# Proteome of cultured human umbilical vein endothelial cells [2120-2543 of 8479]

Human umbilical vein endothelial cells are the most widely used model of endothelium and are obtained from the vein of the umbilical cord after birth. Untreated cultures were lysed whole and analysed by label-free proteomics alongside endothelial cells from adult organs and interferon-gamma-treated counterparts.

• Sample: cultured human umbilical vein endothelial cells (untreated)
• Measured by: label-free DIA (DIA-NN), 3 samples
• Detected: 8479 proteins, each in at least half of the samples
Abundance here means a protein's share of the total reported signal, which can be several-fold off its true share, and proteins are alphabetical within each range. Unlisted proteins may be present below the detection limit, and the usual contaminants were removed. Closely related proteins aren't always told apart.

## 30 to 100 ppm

| symbol | name |
| --- | --- |
| ABCD3 | ATP-binding cassette sub-family D member 3 |
| ABHD10 | Palmitoyl-protein thioesterase ABHD10, mitochondrial |
| ACOT13 | Acyl-coenzyme A thioesterase 13 |
| ACYP1 | Acylphosphatase-1 |
| ADI1 | Acireductone dioxygenase |
| ADPGK | ADP-dependent glucokinase |
| AFG3L2 | Mitochondrial inner membrane m-AAA protease component AFG3L2 |
| AGO2 | Protein argonaute-2 |
| AGPS | Alkyldihydroxyacetonephosphate synthase, peroxisomal |
| ALDH16A1 | Aldehyde dehydrogenase family 16 member A1 |
| ALDH1B1 | Aldehyde dehydrogenase X, mitochondrial |
| AP1S1 | AP-1 complex subunit sigma-1A |
| ARAP3 | Arf-GAP with Rho-GAP domain, ANK repeat and PH domain-containing protein 3 |
| ARFGAP2 | ADP-ribosylation factor GTPase-activating protein 2 |
| ARL6IP1 | ADP-ribosylation factor-like protein 6-interacting protein 1 |
| ARL6IP6 | ADP-ribosylation factor-like protein 6-interacting protein 6 |
| ARMT1 | Damage-control phosphatase ARMT1 |
| ARPC1A | Actin-related protein 2/3 complex subunit 1A |
| ASAH1 | Acid ceramidase |
| ASL | Argininosuccinate lyase |
| ASMTL | Probable bifunctional dTTP/UTP pyrophosphatase/methyltransferase protein |
| ASPSCR1 | Tether containing UBX domain for GLUT4 |
| ATG7 | Ubiquitin-like modifier-activating enzyme ATG7 |
| ATM | Serine-protein kinase ATM |
| ATP1B1 | Sodium/potassium-transporting ATPase subunit beta-1 |
| BACC1 | BPTF-associated chromatin complex component 1 |
| BAG3 | BAG family molecular chaperone regulator 3 |
| BAZ1B | Tyrosine-protein kinase BAZ1B |
| BCAM | Basal cell adhesion molecule |
| BCAR1 | Breast cancer anti-estrogen resistance protein 1 |
| BCR | Breakpoint cluster region protein |
| BIN1 | Myc box-dependent-interacting protein 1 |
| BMS1 | Ribosome biogenesis protein BMS1 homolog |
| BRD4 | Bromodomain-containing protein 4 |
| BRK1 | Protein BRICK1 |
| BST2 | Bone marrow stromal antigen 2 |
| C12orf57 | Protein C10 |
| CBX5 | Chromobox protein homolog 5 |
| CCDC22 | Coiled-coil domain-containing protein 22 |
| CCDC93 | Coiled-coil domain-containing protein 93 |
| CCS | Copper chaperone for superoxide dismutase |
| CD276 | CD276 antigen |
| CD44 | CD44 antigen |
| CDC42BPB | Serine/threonine-protein kinase MRCK beta |
| CDIPT | CDP-diacylglycerol--inositol 3-phosphatidyltransferase |
| CDK1 | Cyclin-dependent kinase 1 |
| CDK11B/CDK11A | Cyclin-dependent kinase 11B |
| CEP170 | Centrosomal protein of 170 kDa |
| CETN2 | Centrin-2 |
| CGNL1 | Cingulin-like protein 1 |
| CHLSN | Protein cholesin |
| CHMP4A | Charged multivesicular body protein 4a |
| CHTOP | Chromatin target of PRMT1 protein |
| CKAP5 | Cytoskeleton-associated protein 5 |
| CLIP2 | CAP-Gly domain-containing linker protein 2 |
| CLPTM1 | Putative lipid scramblase CLPTM1 |
| CNOT1 | CCR4-NOT transcription complex subunit 1 |
| CNOT2 | CCR4-NOT transcription complex subunit 2 |
| CNOT3 | CCR4-NOT transcription complex subunit 3 |
| CNTNAP3B/CNTNAP3 | Contactin-associated protein-like 3B |
| COA3 | Cytochrome c oxidase assembly factor 3 homolog, mitochondrial |
| COL12A1 | Collagen alpha-1(XII) chain |
| COL1A2 | Collagen alpha-2(I) chain |
| COLEC12 | Collectin-12 |
| COPS7B | COP9 signalosome complex subunit 7b |
| COX6A1 | Cytochrome c oxidase subunit 6A1, mitochondrial |
| CPD | Carboxypeptidase D |
| CPNE2 | Copine-2 |
| CPSF2 | Cleavage and polyadenylation specificity factor subunit 2 |
| CPSF3 | Cleavage and polyadenylation specificity factor subunit 3 |
| CRAT | Carnitine O-acetyltransferase |
| CRYL1 | Lambda-crystallin homolog |
| CSNK2A2 | Casein kinase II subunit alpha' |
| CSTF3 | Cleavage stimulation factor subunit 3 |
| CYP51A1 | Lanosterol 14-alpha demethylase |
| DAP3 | Small ribosomal subunit protein mS29 |
| DCTN4 | Dynactin subunit 4 |
| DCTN5 | Dynactin subunit 5 |
| DCTPP1 | dCTP pyrophosphatase 1 |
| DDX18 | ATP-dependent RNA helicase DDX18 |
| DDX27 | Probable ATP-dependent RNA helicase DDX27 |
| DDX39A | ATP-dependent RNA helicase DDX39A |
| DDX54 | ATP-dependent RNA helicase DDX54 |
| DERA | Deoxyribose-phosphate aldolase |
| DFFA | DNA fragmentation factor subunit alpha |
| DHCR7 | 7-dehydrocholesterol reductase |
| DHRS7 | Dehydrogenase/reductase SDR family member 7 |
| DHX30 | ATP-dependent RNA helicase DHX30 |
| DNAJB1 | DnaJ homolog subfamily B member 1 |
| DNASE2 | Deoxyribonuclease-2-alpha |
| DOCK4 | Dedicator of cytokinesis protein 4 |
| DPY19L1 | Protein C-mannosyl-transferase DPY19L1 |
| DPY30 | Protein dpy-30 homolog |
| DUSP3 | Dual specificity protein phosphatase 3 |
| DYNLT1 | Dynein light chain Tctex-type 1 |
| EBNA1BP2 | Probable rRNA-processing protein EBP2 |
| ECI1 | Enoyl-CoA delta isomerase 1, mitochondrial |
| EGFL7 | Epidermal growth factor-like protein 7 |
| EGLN1 | Egl nine homolog 1 |
| EHD3 | EH domain-containing protein 3 |
| EIF1B/EIF1 | Eukaryotic translation initiation factor 1b |
| EIF2AK2 | Interferon-induced, double-stranded RNA-activated protein kinase |
| EIF2B1 | Translation initiation factor eIF2B subunit alpha |
| EIF2B4 | Translation initiation factor eIF2B subunit delta |
| EIF2B5 | Translation initiation factor eIF2B subunit epsilon |
| EIF4E2 | Eukaryotic translation initiation factor 4E type 2 |
| EMC1 | ER membrane protein complex subunit 1 |
| EMC7 | Endoplasmic reticulum membrane protein complex subunit 7 |
| ENDOD1 | Endonuclease domain-containing 1 protein |
| ENO2 | Gamma-enolase |
| ENOPH1 | Enolase-phosphatase E1 |
| ENOSF1 | Mitochondrial enolase superfamily member 1 |
| EOGT | EGF domain-specific O-linked N-acetylglucosamine transferase |
| EPHA2 | Ephrin type-A receptor 2 |
| EPN1 | Epsin-1 |
| EPS15 | Epidermal growth factor receptor substrate 15 |
| ERI3 | ERI1 exoribonuclease 3 |
| ESYT2 | Extended synaptotagmin-2 |
| EXOC3 | Exocyst complex component 3 |
| EXOSC1 | Exosome complex component CSL4 |
| FAHD2B/FAHD2A | Oxaloacetate tautomerase FAHD2B, mitochondrial |
| FAM136A | Protein FAM136A |
| FAM241A | Uncharacterized protein FAM241A |
| FAM3C | Protein FAM3C |
| FBLN2 | Fibulin-2 |
| FGD5 | FYVE, RhoGEF and PH domain-containing protein 5 |
| FGF2 | Fibroblast growth factor 2 |
| FHL3 | Four and a half LIM domains protein 3 |
| FHOD1 | FH1/FH2 domain-containing protein 1 |
| FMNL3 | Formin-like protein 3 |
| FN3KRP | Ketosamine-3-kinase |
| FNBP1L | Formin-binding protein 1-like |
| FRYL | Protein furry homolog-like |
| FTH1 | Ferritin heavy chain |
| FTSJ3 | pre-rRNA 2'-O-ribose RNA methyltransferase FTSJ3 |
| FUCA1 | Tissue alpha-L-fucosidase |
| FYCO1 | FYVE and coiled-coil domain-containing protein 1 |
| GALNS | N-acetylgalactosamine-6-sulfatase |
| GAMT | Guanidinoacetate N-methyltransferase |
| GAPVD1 | GTPase-activating protein and VPS9 domain-containing protein 1 |
| GBF1 | Golgi-specific brefeldin A-resistance guanine nucleotide exchange factor 1 |
| GBP2 | Guanylate-binding protein 2 |
| GCA | Grancalcin |
| GET4 | Golgi to ER traffic protein 4 homolog |
| GIGYF2 | GRB10-interacting GYF protein 2 |
| GIT1 | ARF GTPase-activating protein GIT1 |
| GLCE | D-glucuronyl C5-epimerase |
| GLRX5 | Glutaredoxin-related protein 5, mitochondrial |
| GLYR1 | Cytokine-like nuclear factor N-PAC |
| GMFG | Glia maturation factor gamma |
| GMPPA | Mannose-1-phosphate guanylyltransferase regulatory subunit alpha |
| GMPR2 | GMP reductase 2 |
| GNPNAT1 | Glucosamine 6-phosphate N-acetyltransferase |
| GOLPH3L | Golgi phosphoprotein 3-like |
| GOLT1B | Vesicle transport protein GOT1B |
| GRIPAP1 | GRIP1-associated protein 1 |
| GRWD1 | Glutamate-rich WD repeat-containing protein 1 |
| GSK3B | Glycogen synthase kinase-3 beta |
| GSTM1 | Glutathione S-transferase Mu 1 |
| GSTT1 | Glutathione S-transferase theta-1 |
| GSTT2/GSTT2B | Glutathione S-transferase theta-2 |
| GUF1 | Translation factor GUF1, mitochondrial |
| HAPLN3 | Hyaluronan and proteoglycan link protein 3 |
| HAT1 | Histone acetyltransferase type B catalytic subunit |
| HCFC2 | Host cell factor 2 |
| HEATR1 | HEAT repeat-containing protein 1 |
| HECTD1 | E3 ubiquitin-protein ligase HECTD1 |
| HECTD3 | E3 ubiquitin-protein ligase HECTD3 |
| HMGCS1 | Hydroxymethylglutaryl-CoA synthase, cytoplasmic |
| HNRNPLL | Heterogeneous nuclear ribonucleoprotein L-like |
| HS1BP3 | HCLS1-binding protein 3 |
| HSPA13 | Heat shock 70 kDa protein 13 |
| HSPA4L | Heat shock 70 kDa protein 4L |
| IBA57 | Iron-sulfur cluster assembly factor IBA57, mitochondrial |
| IGBP1 | Immunoglobulin-binding protein 1 |
| IGFBP7 | Insulin-like growth factor-binding protein 7 |
| IK | Protein Red |
| IL33 | Interleukin-33 |
| IMPA1 | Inositol monophosphatase 1 |
| IMPDH1 | Inosine-5'-monophosphate dehydrogenase 1 |
| INPP5D | Phosphatidylinositol 3,4,5-trisphosphate 5-phosphatase 1 |
| INTS1 | Integrator complex subunit 1 |
| ISOC2 | Isochorismatase domain-containing protein 2 |
| ITGB3 | Integrin beta-3 |
| ITPR2 | Inositol 1,4,5-trisphosphate-gated calcium channel ITPR2 |
| JAK1 | Tyrosine-protein kinase JAK1 |
| KIF13A | Kinesin-like protein KIF13A |
| KIF18B | Kinesin-like protein KIF18B |
| KRT7 | Keratin, type II cytoskeletal 7 |
| LIG4 | DNA ligase 4 |
| LIMCH1 | LIM and calponin homology domains-containing protein 1 |
| LIPA | Lysosomal acid lipase/cholesteryl ester hydrolase |
| LNPEP | Leucyl-cystinyl aminopeptidase |
| LRPAP1 | Alpha-2-macroglobulin receptor-associated protein |
| LRRC17 | Leucine-rich repeat-containing protein 17 |
| LRRC57 | Leucine-rich repeat-containing protein 57 |
| LRRC8A | Volume-regulated anion channel subunit LRRC8A |
| LUZP1 | Leucine zipper protein 1 |
| MAP2K2 | Dual specificity mitogen-activated protein kinase kinase 2 |
| MAPK14 | Mitogen-activated protein kinase 14 |
| MCM2 | DNA replication licensing factor MCM2 |
| MCM4 | DNA replication licensing factor MCM4 |
| MCM6 | DNA replication licensing factor MCM6 |
| MCRIP1 | Mapk-regulated corepressor-interacting protein 1 |
| MEMO1 | Protein MEMO1 |
| MESD | LRP chaperone MESD |
| METTL1 | tRNA (guanine-N(7)-)-methyltransferase |
| MIA3 | Transport and Golgi organization protein 1 homolog |
| MICAL2 | [F-actin]-monooxygenase MICAL2 |
| MIEN1 | Migration and invasion enhancer 1 |
| MIX23 | Protein MIX23 |
| MMS19 | MMS19 nucleotide excision repair protein homolog |
| MOV10 | Helicase MOV-10 |
| MRPL19 | Large ribosomal subunit protein bL19m |
| MRPL34 | Large ribosomal subunit protein bL34m |
| MRPL38 | Large ribosomal subunit protein mL38 |
| MRPL39 | Large ribosomal subunit protein mL39 |
| MRPL41 | Large ribosomal subunit protein mL41 |
| MRPL46 | Large ribosomal subunit protein mL46 |
| MRPL50 | Large ribosomal subunit protein mL50 |
| MRPS16 | Small ribosomal subunit protein bS16m |
| MRPS18A | Large ribosomal subunit protein mL66 |
| MRPS2 | Small ribosomal subunit protein uS2m |
| MRPS22 | Small ribosomal subunit protein mS22 |
| MRPS28 | Small ribosomal subunit protein bS1m |
| MSH6 | DNA mismatch repair protein Msh6 |
| MT-ATP8 | ATP synthase F(0) complex subunit 8 |
| MT-ND1 | NADH-ubiquinone oxidoreductase chain 1 |
| MTOR | Serine/threonine-protein kinase mTOR |
| MTR | Methionine synthase |
| MTREX | Exosome RNA helicase MTR4 |
| MTX1 | Metaxin-1 |
| MYCBP | c-Myc-binding protein |
| MYO1B | Unconventional myosin-Ib |
| MYO5A | Unconventional myosin-Va |
| NAA50 | N-alpha-acetyltransferase 50 |
| NCBP2 | Nuclear cap-binding protein subunit 2 |
| NCEH1 | Neutral cholesterol ester hydrolase 1 |
| NDUFA12 | NADH dehydrogenase [ubiquinone] 1 alpha subcomplex subunit 12 |
| NDUFB4 | NADH dehydrogenase [ubiquinone] 1 beta subcomplex subunit 4 |
| NDUFB6 | NADH dehydrogenase [ubiquinone] 1 beta subcomplex subunit 6 |
| NDUFS2 | NADH dehydrogenase [ubiquinone] iron-sulfur protein 2, mitochondrial |
| NDUFS5 | NADH dehydrogenase [ubiquinone] iron-sulfur protein 5 |
| NEK9 | Serine/threonine-protein kinase Nek9 |
| NEMF | Ribosome quality control complex subunit NEMF |
| NFKB1 | Nuclear factor NF-kappa-B p105 subunit |
| NHLRC2 | NHL repeat-containing protein 2 |
| NHSL2 | NHS-like protein 2 |
| NIT2 | Omega-amidase NIT2 |
| NLN | Neurolysin, mitochondrial |
| NOB1 | RNA-binding protein NOB1 |
| NOL10 | Nucleolar protein 10 |
| NOL7 | U3 small nucleolar RNA-associated protein NOL7 |
| NOP16 | Nucleolar protein 16 |
| NRDC | Nardilysin |
| NRP2 | Neuropilin-2 |
| NT5DC2 | 5'-nucleotidase domain-containing protein 2 |
| NUBP2 | Cytosolic Fe-S cluster assembly factor NUBP2 |
| NUDT16 | U8 snoRNA-decapping enzyme |
| NUP133 | Nuclear pore complex protein Nup133 |
| NUP153 | Nuclear pore complex protein Nup153 |
| NUP160 | Nuclear pore complex protein Nup160 |
| NUP188 | Nucleoporin NUP188 |
| NUP62 | Nuclear pore glycoprotein p62 |
| NUP88 | Nuclear pore complex protein Nup88 |
| NVL | Nuclear valosin-containing protein-like |
| OGFR | Opioid growth factor receptor |
| OXCT1 | Succinyl-CoA:3-ketoacid coenzyme A transferase 1, mitochondrial |
| P2RX4 | P2X purinoceptor 4 |
| P3H3 | Prolyl 3-hydroxylase 3 |
| P3H4 | Endoplasmic reticulum protein SC65 |
| PACC1 | Proton-activated chloride channel |
| PAPOLA | Poly(A) polymerase alpha |
| PAWR | PRKC apoptosis WT1 regulator protein |
| PCDH1 | Protocadherin-1 |
| PDCD10 | Programmed cell death protein 10 |
| PEX11B | Peroxisomal membrane protein 11B |
| PGGHG | Protein-glucosylgalactosylhydroxylysine glucosidase |
| PGM1 | Phosphoglucomutase-1 |
| PHF2 | Lysine-specific demethylase PHF2 |
| PHIP | PH-interacting protein |
| PICALM | Phosphatidylinositol-binding clathrin assembly protein |
| PLAA | Phospholipase A-2-activating protein |
| PLCB3 | 1-phosphatidylinositol 4,5-bisphosphate phosphodiesterase beta-3 |
| PLPP3 | Phospholipid phosphatase 3 |
| PMPCB | Mitochondrial-processing peptidase subunit beta |
| PNPT1 | Polyribonucleotide nucleotidyltransferase 1, mitochondrial |
| POGLUT1 | Protein O-glucosyltransferase 1 |
| POLDIP3 | Polymerase delta-interacting protein 3 |
| POLR2C | DNA-directed RNA polymerase II subunit RPB3 |
| POLR2L | DNA-directed RNA polymerases I, II, and III subunit RPABC5 |
| POP1 | Ribonucleases P/MRP protein subunit POP1 |
| POTEI/POTEJ/POTEKP | POTE ankyrin domain family member I |
| PPID | Peptidyl-prolyl cis-trans isomerase D |
| PPP2R5D | Serine/threonine-protein phosphatase 2A 56 kDa regulatory subunit delta isoform |
| PPP6C | Serine/threonine-protein phosphatase 6 catalytic subunit |
| PPP6R3 | Serine/threonine-protein phosphatase 6 regulatory subunit 3 |
| PRPF4 | U4/U6 small nuclear ribonucleoprotein Prp4 |
| PSMD10 | 26S proteasome non-ATPase regulatory subunit 10 |
| PSPH | Phosphoserine phosphatase |
| PTGFRN | Prostaglandin F2 receptor negative regulator |
| PTK7 | Inactive tyrosine-protein kinase 7 |
| PTPN12 | Tyrosine-protein phosphatase non-receptor type 12 |
| PTPN14 | Tyrosine-protein phosphatase non-receptor type 14 |
| PTPRE | Receptor-type tyrosine-protein phosphatase epsilon |
| PTRH2 | Peptidyl-tRNA hydrolase 2, mitochondrial |
| PUDP | Pseudouridine-5'-phosphatase |
| PURA | Transcriptional activator protein Pur-alpha |
| PUS7 | Pseudouridylate synthase 7 homolog |
| PYCR1 | Pyrroline-5-carboxylate reductase 1, mitochondrial |
| PYGL | Glycogen phosphorylase, liver form |
| QSOX2 | Sulfhydryl oxidase 2 |
| QTRT1 | Queuine tRNA-ribosyltransferase catalytic subunit 1 |
| RAB21 | Ras-related protein Rab-21 |
| RAB28 | Ras-related protein Rab-28 |
| RAB3GAP2 | Rab3 GTPase-activating protein non-catalytic subunit |
| RAB8B | Ras-related protein Rab-8B |
| RABGGTB | Geranylgeranyl transferase type-2 subunit beta |
| RAE1 | mRNA export factor RAE1 |
| RALGAPB | Ral GTPase-activating protein subunit beta |
| RASA1 | Ras GTPase-activating protein 1 |
| RAVER1 | Ribonucleoprotein PTB-binding 1 |
| RBM22 | Pre-mRNA-splicing factor RBM22 |
| RCN2 | Reticulocalbin-2 |
| RFK | Riboflavin kinase |
| RHEB | GTP-binding protein Rheb |
| RP2 | Protein XRP2 |
| RRAGB/RRAGA | Ras-related GTP-binding protein B |
| RRP12 | RRP12-like protein |
| RRS1 | Ribosome biogenesis regulatory protein homolog |
| RUFY1 | RUN and FYVE domain-containing protein 1 |
| SAFB2 | Scaffold attachment factor B2 |
| SAMHD1 | Deoxynucleoside triphosphate triphosphohydrolase SAMHD1 |
| SART1 | U4/U6.U5 tri-snRNP-associated protein 1 |
| SCAF11 | Protein SCAF11 |
| SCAMP1 | Secretory carrier-associated membrane protein 1 |
| SCAMP3 | Secretory carrier-associated membrane protein 3 |
| SCPEP1 | Retinoid-inducible serine carboxypeptidase |
| SDF4 | 45 kDa calcium-binding protein |
| SEC24B | Protein transport protein Sec24B |
| SEC62 | Translocation protein SEC62 |
| SELENON | Selenoprotein N |
| SH3BGRL2 | SH3 domain-binding glutamic acid-rich-like protein 2 |
| SIAE | Sialate O-acetylesterase |
| SIN3A | Paired amphipathic helix protein Sin3a |
| SIPA1 | Signal-induced proliferation-associated protein 1 |
| SKIC2 | Superkiller complex protein 2 |
| SLC17A5 | Sialin |
| SLC25A22 | Mitochondrial glutamate carrier 1 |
| SLC2A1 | Solute carrier family 2, facilitated glucose transporter member 1 |
| SLFN5 | Schlafen family member 5 |
| SLIRP | SRA stem-loop-interacting RNA-binding protein, mitochondrial |
| SMARCA5 | SWI/SNF-related matrix-associated actin-dependent regulator of chromatin subfamily A member 5 |
| SMDT1 | Essential MCU regulator, mitochondrial |
| SNAP91/PICALM | Clathrin coat assembly protein AP180 |
| SNX5 | Sorting nexin-5 |
| SORBS2 | Sorbin and SH3 domain-containing protein 2 |
| SPR | Sepiapterin reductase |
| SQSTM1 | Sequestosome-1 |
| SRP54 | Signal recognition particle subunit SRP54 |
| STAT5A/STAT5B | Signal transducer and activator of transcription 5A |
| STING1 | Stimulator of interferon genes protein |
| STK3 | Serine/threonine-protein kinase 3 |
| STRN | Striatin |
| SULF2 | Extracellular sulfatase Sulf-2 |
| SUPT4H1 | Transcription elongation factor SPT4 |
| SYNE3 | Nesprin-3 |
| SYNM | Synemin |
| TANC1 | Protein TANC1 |
| TBC1D13 | TBC1 domain family member 13 |
| TBC1D9B | TBC1 domain family member 9B |
| TBCD | Tubulin-specific chaperone D |
| TBL3 | Transducin beta-like protein 3 |
| TCOF1 | Treacle protein |
| THOC2 | THO complex subunit 2 |
| THOP1 | Thimet oligopeptidase |
| TIMM50 | Mitochondrial import inner membrane translocase subunit TIM50 |
| TIMM8A | Mitochondrial import inner membrane translocase subunit Tim8 A |
| TKTL2 | Transketolase-like protein 2 |
| TMED1 | Transmembrane emp24 domain-containing protein 1 |
| TMED4 | Transmembrane emp24 domain-containing protein 4 |
| TMEM11 | Transmembrane protein 11, mitochondrial |
| TMEM87A | Transmembrane protein 87A |
| TMX4 | Thioredoxin-related transmembrane protein 4 |
| TNFAIP2 | Tumor necrosis factor alpha-induced protein 2 |
| TOMM5 | Mitochondrial import receptor subunit TOM5 homolog |
| TPRKB | EKC/KEOPS complex subunit TPRKB |
| TRA2A | Transformer-2 protein homolog alpha |
| TRAM1 | Translocating chain-associated membrane protein 1 |
| TRAPPC1 | Trafficking protein particle complex subunit 1 |
| TRIP10 | Cdc42-interacting protein 4 |
| TRIP13 | Pachytene checkpoint protein 2 homolog |
| TSC22D3 | TSC22 domain family protein 3 |
| TSFM | Elongation factor Ts, mitochondrial |
| TSG101 | Tumor susceptibility gene 101 protein |
| TUT4 | Terminal uridylyltransferase 4 |
| TXNDC9 | Thioredoxin domain-containing protein 9 |
| U2SURP | U2 snRNP-associated SURP motif-containing protein |
| UBE2H | Ubiquitin-conjugating enzyme E2 H |
| UBE2R2 | Ubiquitin-conjugating enzyme E2 R2 |
| UBTD2/UBTD1 | Ubiquitin domain-containing protein 2 |
| UMPS | Uridine 5'-monophosphate synthase |
| UPF2 | Regulator of nonsense transcripts 2 |
| UQCRB | Cytochrome b-c1 complex subunit 7 |
| USP47 | Ubiquitin carboxyl-terminal hydrolase 47 |
| USP6NL | USP6 N-terminal-like protein |
| UTP15 | U3 small nucleolar RNA-associated protein 15 homolog |
| VAC14 | Protein VAC14 homolog |
| VAMP7 | Vesicle-associated membrane protein 7 |
| VAV2 | Guanine nucleotide exchange factor VAV2 |
| VPS18 | Vacuolar protein sorting-associated protein 18 homolog |
| VPS25 | Vacuolar protein-sorting-associated protein 25 |
| VPS26C | Vacuolar protein sorting-associated protein 26C |
| WDR5 | WD repeat-containing protein 5 |
| WFS1 | Wolframin |
| WNK1 | Serine/threonine-protein kinase WNK1 |
| YAP1 | Transcriptional coactivator YAP1 |
| YARS2 | Tyrosine--tRNA ligase, mitochondrial |
| YLPM1 | YLP motif-containing protein 1 |
| YTHDF2 | YTH domain-containing family protein 2 |
| ZC3H15 | Zinc finger CCCH domain-containing protein 15 |
| ZNF318 | Zinc finger protein 318 |
| ZNF428 | Zinc finger protein 428 |
| ZNRD2 | Protein ZNRD2 |